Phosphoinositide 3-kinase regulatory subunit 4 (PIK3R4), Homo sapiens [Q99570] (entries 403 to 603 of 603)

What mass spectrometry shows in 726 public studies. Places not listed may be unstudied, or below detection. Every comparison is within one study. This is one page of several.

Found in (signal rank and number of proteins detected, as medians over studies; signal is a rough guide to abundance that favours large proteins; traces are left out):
• esophagus: #3400 of 5900 (2 studies, 3000 to 3700)
• JHOC-5 cells: #3600 of 6900 (2 studies, 3500 to 3700)
• pancreatic cancer cells: #3700 of 7000 (2 studies, 3100 to 4300)
• MEG-01 cells: #3800 of 7300 (2 studies, 3300 to 4200)
• dermal fibroblasts: #3500 of 6200 (4 studies, 3300 to 3700)
• SW480 cells: #3900 of 7900 (5 studies, 2400 to 4300)
• neural progenitor cells: #3800 of 7500 (2 studies, 3800 to 3900)
• liver: #3300 of 5700 (6 studies, 2400 to 4300)
• colon: #2900 of 4400 (1 study)
• LNCaP AI cells: #3600 of 6700 (1 study)
• leukemic stem/progenitor cells: #3900 of 7800 (1 study)
• lung tumor: #3400 of 5700 (2 studies, 2300 to 4400)
• sperm: #3700 of 6800 (2 studies, 2700 to 4600)
• LNCaP cells: #3500 of 6100 (4 studies, 2700 to 5000)
• SK-N-BE(2) cells: #3600 of 6600 (2 studies, 3200 to 4100)
• SH-SY5Y cells: #3900 of 7500 (11 studies, middle half 3200 to 4600)
• A549-ACE2 cells (Homo sapiens with Severe acute respiratory syndrome-related coronavirus): #3400 of 5700 (1 study)
• astrocytes (Homo sapiens with Severe acute respiratory syndrome coronavirus 2): #3400 of 5600 (1 study)
• differentiated neural progenitor cells: #3500 of 5900 (1 study)
• H4 cells: #3200 of 5100 (1 study)
• HPAC cells: #3600 of 6100 (1 study)
• Burkitt lymphoma tumor: #3200 of 4900 (1 study)
• pericytes (Homo sapiens with Human immunodeficiency virus 1 with Severe acute respiratory syndrome coronavirus 2): #3700 of 6500 (1 study)
• skin tumor: #3700 of 6500 (1 study)
• dentate gyrus: #3200 of 4900 (1 study)
• astrocytes (Homo sapiens with Human immunodeficiency virus 1 with Severe acute respiratory syndrome coronavirus 2): #3400 of 5600 (1 study)
• iPSC-derived cardiomyocyte differentiation culture: #3000 of 4400 (1 study)
• pericytes (Homo sapiens with Severe acute respiratory syndrome coronavirus 2): #3700 of 6500 (1 study)
• mobilized peripheral blood CD34+ cells: #4200 of 8300 (1 study)
• liver spheroids: #3600 of 5900 (1 study)
• Hs 578T cells: #3500 of 5600 (2 studies, 3200 to 3900)
• Huh1 cells: #3600 of 5900 (2 studies, 2500 to 4600)
• NCI-H660 cells: #4600 of 9500 (1 study)
• hepatocytes: #3400 of 5100 (1 study)
• CD4+ T cells: #4100 of 7700 (2 studies, 3600 to 4700)
• luminal progenitor cells: #3600 of 5800 (1 study)
• SW620 cells: #3900 of 6800 (3 studies, 3700 to 4100)
• CD4+ CAR-T cells: #3400 of 5100 (1 study)
• RCC4 cells: #3800 of 6300 (1 study)
• breast: #3900 of 6600 (2 studies)
• kidney cortex: #3800 of 6200 (1 study)
• prostate cancer cells: #4400 of 8400 (2 studies, 3800 to 5000)
• low-grade serous ovarian carcinoma cell lines: #3600 of 5500 (1 study)
• kidney: #3600 of 5400 (2 studies, 2800 to 4300)
• vertebra: #3600 of 5700 (1 study)
• jejunal enteroids: #4000 of 6700 (1 study)
• pancreas: #3800 of 6300 (2 studies, 3500 to 4200)
• tumor: #3800 of 6200 (1 study)
• colon mucosa: #3400 of 4900 (1 study)
• IMR-90 cells: #4200 of 7500 (1 study)
• skull: #3500 of 5100 (1 study)
• BE(2)-C cells: #4300 of 7400 (1 study)
• prostate cancer organoids: #4200 of 7100 (1 study)
• jejunal enterocytes: #3900 of 6200 (1 study)
• telencephalic organoids: #3800 of 5900 (1 study)
• MAST109 cells: #4700 of 8700 (1 study)
• NCI-H292 cells: #3900 of 6000 (1 study)
• liver metastasis: #4200 of 7000 (1 study)
• KCNR cells: #4700 of 8700 (1 study)
• KM12SM cells: #4100 of 6700 (1 study)
• iPSC-derived neurons: #4200 of 6900 (5 studies, 3000 to 5200)
• Mast97 cells: #4800 of 8700 (1 study)
• LPS141 cells: #4200 of 6600 (1 study)
• PEO1 cells: #4100 of 6300 (1 study)
• colon goblet cells: #4300 of 6800 (1 study)
• colorectal tumor: #5200 of 10000 (1 study)
• iPSC-derived cardiomyocytes: #4200 of 6500 (3 studies, 2700 to 4300)
• gastric cancer cell lines: #4600 of 7500 (1 study)
• valve interstitial cells: #4600 of 7600 (1 study)
• EBC-1 cells: #4500 of 7100 (1 study)
• NCI-H2030 cells: #4200 of 6200 (1 study)
• N/TERT-1 keratinocytes: #4500 of 6900 (1 study)
• KM12C cells: #4500 of 6800 (1 study)
• exocrine pancreas: #4500 of 6700 (1 study)
• jejunal mucosa: #4400 of 6400 (1 study)
• iPSC-derived astrocytes (Homo sapiens with JC polyomavirus): #4800 of 7600 (1 study)
• proximal tubular epithelial cells: #4400 of 6400 (1 study)
• thoracic aorta: #4600 of 6800 (1 study)
• transplanted colon organoids: #4600 of 6700 (1 study)
• MFM223 and MDA-MB-231 cells: #4700 of 6900 (1 study)

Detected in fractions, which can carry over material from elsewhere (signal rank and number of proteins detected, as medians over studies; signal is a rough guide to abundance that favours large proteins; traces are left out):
• brain microvascular endothelial cells, extracellular vesicles: #330 of 2900 (1 study)
• K562 cells, lysosomes: #440 of 3700 (1 study)
• SU-DHL-5 cells, chromatin: #450 of 3400 (1 study)
• K562 cells, lysosomal insoluble fraction: #510 of 3600 (1 study)
• cerebral cortex, synaptoneurosomes: #880 of 5400 (1 study)
• fibroblasts, organelles: #1000 of 6700 (1 study)
• fibroblasts, organelles (Homo sapiens with Murine respirovirus): #1000 of 6700 (1 study)
• angular gyrus, sarkosyl-insoluble fraction: #1100 of 7500 (1 study)
• ARH-77 cells, cell surface: #740 of 2500 (1 study)
• HEK293 cells, polysome fractions 9-10: #820 of 2900 (1 study)
• angular gyrus, Sarkosyl-soluble fraction: #1100 of 4000 (1 study)
• fibroblasts, cytosol: #1600 of 6100 (1 study)
• fibroblasts, cytosol (Homo sapiens with Murine respirovirus): #1700 of 5900 (1 study)
• A549 cells, late endosomes (Homo sapiens with Influenza A virus): #2000 of 7200 (1 study)

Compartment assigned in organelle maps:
• nucleus (UniProt gives late endosome and cytoplasmic vesicle): U2OS cells, CFBE41o- cells
• cytosol: THP-1 cells

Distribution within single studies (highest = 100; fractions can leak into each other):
• Kupffer cells 100, liver sinusoidal endothelial cells 68, hepatic stellate cells 33, hepatocytes 21
• SET-2 cells 100, THP-1 cells 92, ME-1 cells 89, MM1 cells 83, down to U-937 cells 39
• COR-L24 cells 100, KYSE-270 cells 67, TT cells 57, SU.86.86 cells 50
• SNU-387 cells 100, PH5CH hepatocytes 79, SNU-182 cells 79, Hep3B cells 73, down to HLE cells 48
• BLM cells 100, SK-MEL-2 cells 99, SK-MEL-147 cells 85, NCI-H1975 cells 84, down to MCF7 cells 41
• Panc 10.05 cells 100, MIA PaCa-2 cells 67, PANC-1 cells 47, AsPC-1 cells 30, down to HPAC cells 22
• SNU-387 cells 100, PH5CM-LTb1 cells 88, PH5CH-LTm cells 81, SNU-182 cells 80, down to HLE cells 48
• fractions of neural stem cells: cytosol 100, whole 76, nucleus 39

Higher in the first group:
• colon tumour vs non-tumour mucosa, in extracellular vesicles isolated from the interstitium of human colon tissue: 1.6× (n=10)
• rosiglitazone vs solvent control, in adipocytes differentiated in culture from stromal vascular fraction cells of human subcutaneous adipose tissue: 1.5× (n=7)
• 5 µM FRB56 vs untreated, in patient-derived GNS166 glioma stem cells cultured as adherent neural stem cell cultures: 1.7× (n=4)
• 25 µM mitragynine (24 h) vs DMSO vehicle, in human HT-29 colorectal adenocarcinoma cells: 1.8× (n=5)
• ATG12 knockout vs wild type, in human H9 embryonic stem cell-derived induced neurons at day 20 of differentiation: 1.3× (n=4)
• CL1-5 cell line vs CL1-0 cell line, in membrane proteins from human lung adenocarcinoma cell lines: quantified only in CL1-5 (n=3)
• FGF2 (24 h) vs control, in human MCF-7 breast cancer cells: 1.6× (n=3)
• FGF4 (24 h) vs control, in human MCF-7 breast cancer cells: 1.7× (n=3)
• doxycycline-induced EWSR1-FLI1 knockdown vs untreated, in human MHH-ES-1 Ewing sarcoma cells with doxycycline-inducible EWSR1-FLI1 shRNA: 1.6× (n=3)

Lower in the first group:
• 22Rv1 prostate cancer cells vs benign RWPE-1 cells, both in MEM, in human 22Rv1 prostate cancer cells vs human RWPE-1 benign prostate epithelial cells: 1.6× (n=3)
• thalidomide-degrader-resistant vs parental, in human A1847 ovarian cancer cells: 1.6× (n=4)
• term vs second trimester gestation, in extracellular vesicles isolated from human amniotic fluid: 2× (n=6)
• HIV-1 and SARS-CoV-2 co-infection vs mock, in primary human brain astrocytes cultured from healthy cortical tissue: 1.3× (n=3)
• EBV infection (4 days) vs uninfected, in primary B cells isolated from human peripheral blood and cultured: 1.5× (n=3)
• EBV infection (7 days) vs uninfected, in primary B cells isolated from human peripheral blood and cultured: 1.5× (n=3)
• EBV infection (14 days) vs uninfected, in primary B cells isolated from human peripheral blood and cultured: 1.5× (n=3)
• EBV infection (28 days) vs uninfected, in primary B cells isolated from human peripheral blood and cultured: 1.6× (n=3)
• 24 h after induction vs uninduced, both DMSO vehicle, in chromatin fraction of human BLaER1 cells: 2.1× (n=3)
• c9+FTLD-TDP vs healthy control, in brain tissue from human donors: 2.1× (n=10)
• day 25 vs day 0 of differentiation, in human cerebral organoids derived from stem cells: 1.3× (n=4)
• 96 h after BCR stimulation vs before stimulation, in primary chronic lymphocytic leukemia B cells from peripheral blood of patients, cultured ex vivo: 1.6× (n=6)
• cortical organoids (IDMA medium) vs undifferentiated iPSCs, in 10-week cortical organoids differentiated from human induced pluripotent stem cells vs human induced pluripotent stem cells (UCLiOO017-A-1 line): 1.7× (n=3)
• cortical organoids (BrainPhys medium) vs undifferentiated iPSCs, in 10-week cortical organoids differentiated from human induced pluripotent stem cells vs human induced pluripotent stem cells (UCLiOO017-A-1 line): 1.6× (n=3)
• embryoid bodies vs iPSCs, in embryoid bodies differentiated from human hi12 iPSCs vs human hi12 induced pluripotent stem cells: 1.4× (n=3)
• 40 µM berberine vs DMSO control, in human HCT116 colon cancer cells: quantified only in control (n=3, technical repeats)
• MRPS27 knockout vs wild type, in human HEK293 cells: 1.6× (n=4)
• Zika virus infection vs mock, in empty-vector control cells, in human Huh7.5 hepatoma cells transduced with lentivirus: 2.3× (n=4)
• dengue virus 2 infection vs mock, in empty-vector control cells, in human Huh7.5 hepatoma cells transduced with lentivirus: 2.1× (n=5)
• induced hepatocytes vs iPSCs, both control, in induced hepatocytes differentiated from human iPSCs in culture vs human induced pluripotent stem cells: 1.6× (n=5)
• day 2 vs day 0 of neuronal differentiation, in H9 human embryonic stem cells differentiating into induced neurons by NGN2 induction: 1.4× (n=2)
• day 4 vs day 0 of neuronal differentiation, in H9 human embryonic stem cells differentiating into induced neurons by NGN2 induction: 1.7× (n=2)
• day 6 vs day 0 of neuronal differentiation, in H9 human embryonic stem cells differentiating into induced neurons by NGN2 induction: 1.8× (n=2)
• day 8 vs day 0 of neuronal differentiation, in H9 human embryonic stem cells differentiating into induced neurons by NGN2 induction: 1.6× (n=2); this study has 2 more such comparisons
• 9 days of differentiation vs undifferentiated iPSCs, in human iPSC-derived NGN2-induced glial-free excitatory neurons (igNeurons) differentiated from iPSCs: 2.6× (n=3)
• day 40 neurons vs undifferentiated iPSCs, in human iPSC-derived NGN2-induced glial-free excitatory neurons (igNeurons) differentiated from iPSCs: 2.1× (n=3)
• day 7 of neuronal induction vs undifferentiated iPSCs, in human iPSC-derived cells carrying doxycycline-inducible NGN2, cultured feeder-free: 1.6× (n=3)
• day 14 of neuronal induction vs undifferentiated iPSCs, in human iPSC-derived cells carrying doxycycline-inducible NGN2, cultured feeder-free: 1.5× (n=3)
• day 5 vs day 0 of doxycycline-induced NGN3 differentiation, in human NGN3-inducible iPSC-derived neurons (NGN3m line) differentiated in culture: 1.7× (n=3)
• day 7 of differentiation vs day 0 iPSCs, in human Ff-I01 iPSCs differentiated into hepatocyte-like cells in 2D culture: 1.5× (n=3)
• day 9 of differentiation vs day 0 iPSCs, in human Ff-I01 iPSCs differentiated into hepatocyte-like cells in 2D culture: 1.6× (n=3)
• day 11 of differentiation vs day 0 iPSCs, in human Ff-I01 iPSCs differentiated into hepatocyte-like cells in 2D culture: 1.8× (n=3)
• day 13 of differentiation vs day 0 iPSCs, in human Ff-I01 iPSCs differentiated into hepatocyte-like cells in 2D culture: 1.7× (n=3); this study has 2 more such comparisons
• ATP6V1E1 knockdown vs non-targeting control, in lysosomes isolated by Lyso-IP from human K562 CRISPRi cells (total lysosomal extract): 1.4× (n=3)
• LNCaP prostate cancer cells vs benign RWPE-1 cells, both in MEM, in human LNCaP prostate cancer cells vs human RWPE-1 benign prostate epithelial cells: 1.8× (n=3)
• PMA vs untreated, in human MO3.13 oligodendroglial cell line: 1.8× (n=3)
• day 10 vs day 1 of differentiation, with IGF1, in primary human myotubes differentiated in culture from skeletal muscle myoblasts in serum-free medium: 1.7× (n=4)
• DNMT3L knockout vs wild type, in chromatin-enriched fraction of human H9 naive pluripotent stem cells: 1.6× (n=3)
• 500 nM brequinar (7 days) vs DMSO, in human PaTu-8902 pancreatic cancer cells: 1.4× (n=3)
• 5 uM brequinar (7 days) vs DMSO, in human PaTu-8902 pancreatic cancer cells: 1.5× (n=3)
• retinoic acid (7 days) vs vehicle, in human SH-SY5Y neuroblastoma cells: 3.2× (n=3)
• H2O2 (20 min) vs untreated, in chromatin fraction of human U2OS cells: 1.9× (n=4)

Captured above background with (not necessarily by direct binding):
• FLAG-SPSB1 pull-down vs empty vector pull-down, in anti-FLAG pull-downs from human 293FT cells: 4.6× (n=4)
• 3xFLAG-AMBRA1 pull-down vs 3xFLAG alone, in anti-FLAG pull-downs from human BT-12 atypical teratoid rhabdoid tumor cells: 2.4× (n=5)
• 3xFLAG-AMBRA1 pull-down vs 3xFLAG alone, both with pevonedistat, in anti-FLAG pull-downs from human BT-12 atypical teratoid rhabdoid tumor cells: 2.2× (n=5)
• miniTurbo-NEDD4-1 proximity labeling vs miniTurbo alone, in streptavidin pull-downs of biotinylated proteins from human T-REx Flp-In HEK293 cells expressing Flag-miniTurbo: 5.6× (n=2)
• K57A-Rlig1 pull-down vs bead control, menadione-treated cells, in pull-downs with recombinant K57A-Rlig1 from lysates of human HEK293 Rlig1-knockout cells vs pull-downs with beads alone from lysates of human HEK293 Rlig1-knockout cells: 3.2× (n=3)
• TurboID-TMEM192 vs cytosolic TurboID-NES, both after starvation and replenishment, in streptavidin pull-downs of biotinylated proteins from human Flp-In T-REx 293 cells expressing TurboID fusions: 4.6× (n=3)
• BirA*-LSD1 pull-down vs BirA*-NLS, in streptavidin pull-downs from human HEK293T cells transiently expressing BirA* fusion proteins: quantified only in LSD1 bait (n=3)
• ubiquitin pull-down vs empty beads, in Strep-Tactin pull-downs from human HEK293T cell lysate: 4.1× (n=3)
• Strep-tagged ubiquitin pull-down vs empty beads, in Strep-Tactin pull-downs from human HEK293T whole cell extract: quantified only in Ub wild type (n=3)
• EV RNA-tagged pull-down vs control, 3 h co-incubation, in RNA-binding protein pull-downs from human Jurkat T cells co-incubated with EVs from RBE cells: 3.5× (n=3)
• BirA-KINDLIN3 vs wild type, both with biotin, in streptavidin pull-downs from human NB4 promyelocytic leukemia cells differentiated with ATRA for 7 days: quantified only in BirA-KINDLIN3 + biotin (n=3)
• StcE E447D pull-down vs unenriched lysate, in StcE E447D mucin pull-downs from human OVCAR-3 ovarian cancer cell lysate vs human OVCAR-3 ovarian cancer cell lysate: 13× (n=3)

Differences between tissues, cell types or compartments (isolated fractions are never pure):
• nucleus vs cytosol, resting cells, in Homo sapiens CD4+ T cells: 2.9× lower (n=3)
• membrane/organelle fraction vs cytosol, resting cells, in Homo sapiens CD4+ T cells: 1.4× lower (n=3)
• nuclear vs cytoplasmic fraction, mock-infected, in Homo sapiens foreskin fibroblasts: 2.4× lower (n=3)
• nuclear fraction vs cytoplasmic fraction, in Homo sapiens HEK293F cells: 1.8× lower (n=4)
• HLE cells vs PH5CH hepatocytes, in Homo sapiens: 1.6× lower (n=3)
• KURAMOCHI vs OVSAHO cells, in Homo sapiens: 1.7× lower (n=6)
• KURAMOCHI vs NIHOVCAR3 cells, in Homo sapiens: 2.2× lower (n=6)
• liver sinusoidal endothelial cells vs hepatocytes, in Homo sapiens: 3.2× higher (n=3)
• MoVes vs small EVs, in extracellular vesicles from human MDA-MB-231 breast cancer cells: 2.4× lower (n=3)
• nucleus vs whole cell input, in human neural stem cells: 1.9× lower (n=4)
• nucleus vs cytosol, in human neural stem cells: 2.5× lower (n=4)
• RS4;11 B-ALL cells vs EBV B lymphoblastoid cells, in Homo sapiens cell surface: 3.3× lower (n=3)

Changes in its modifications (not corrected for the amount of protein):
• K93 acetylation (Q99570): HDAC3 knockout with catalytically inactive HDAC3 vs wild type, in human HAP1 cells: 1.6× higher (n=3)
• S755 phosphorylation (Q99570): 30 min anti-IgM stimulation vs unstimulated, both with DMSO solvent, in human BL-2 Burkitt lymphoma cells: 1.5× higher (n=2)
• S808 phosphorylation (Q99570): 10% serum (10 min) vs untreated, in human ML-1 cells: 8.8× lower (n=4)
• S813 phosphorylation (Q99570): MRTX1257 (24 h) vs DMSO, in human NCI-H358 lung cancer cells: 1.4× higher (n=4)
• S813 phosphorylation (Q99570): vvDD-IL2 vaccinia virus infection vs mock, in human PANC-1 pancreatic carcinoma cells: 2.6× higher (n=4)
• S853 phosphorylation (Q99570): CRP-XL (10 µg/ml, 5 min) vs resting, in washed blood platelets from healthy adult volunteers: 1.5× higher (n=5)
• S853 phosphorylation (Q99570): vvDD-IL2 vaccinia virus infection vs mock, in human PANC-1 pancreatic carcinoma cells: 2.2× higher (n=4)
• S853 phosphorylation (Q99570): okadaic acid vs untreated, in human retinal pigment epithelial cells: 3.4× higher (n=3)
• S853 phosphorylation (Q99570): DYRK1A(WT)-SFB overexpression vs parental, in human RPE-1 retinal pigment epithelial cells: 1.5× higher (n=4)
• S853 phosphorylation (Q99570): additional 10% serum (10 min) vs untreated, in human SU-DHL-4 cells: 2.4× higher (n=4)
• S861 phosphorylation (Q99570): kinase-dead DYRK1A(K188R)-SFB vs wild-type DYRK1A-SFB overexpression, in human RPE-1 retinal pigment epithelial cells: 1.5× lower (n=4)
• S865 phosphorylation (Q99570): 30 min anti-IgM stimulation vs unstimulated, both with DMSO solvent, in human BL-2 Burkitt lymphoma cells: 1.5× higher (n=2)
• S865 phosphorylation (Q99570): brigatinib (2.5 µM, 24 h) vs untreated, in human OVCAR-8 ovarian cancer cells: 1.6× lower (n=3)
• S865 phosphorylation (Q99570): vvDD-IL2 vaccinia virus infection vs mock, in human PANC-1 pancreatic carcinoma cells: 1.6× higher (n=4)
• S865 phosphorylation (Q99570): copanlisib (24 h) vs vehicle control (24 h), in human pancreatic ductal adenocarcinoma cells: 1.7× higher (n=3)
• S865 phosphorylation (Q99570): copanlisib plus subasumstat (24 h) vs vehicle control (24 h), in human pancreatic ductal adenocarcinoma cells: 1.9× higher (n=3)
• S865 phosphorylation (Q99570): okadaic acid vs untreated, in human retinal pigment epithelial cells: 1.8× higher (n=3)
• S894 phosphorylation (Q99570): 10% serum (10 min) vs untreated, in human cardiac myocytes (HCM) in culture: 14× lower (n=4)
• S894 phosphorylation (Q99570): 10% serum (10 min) vs untreated, in human MIA PaCa-2 cells: 12× higher (n=4)
• S925 phosphorylation (Q99570): 10% serum (10 min) vs untreated, in human cardiac myocytes (HCM) in culture: 76× higher (n=4)
• S925 phosphorylation (Q99570): 10% serum (10 min) vs untreated, in human DLD-1 cells: 82× higher (n=4)
• S925 phosphorylation (Q99570): kinase-dead DYRK1A(K188R)-SFB vs wild-type DYRK1A-SFB overexpression, in human RPE-1 retinal pigment epithelial cells: 1.7× higher (n=4)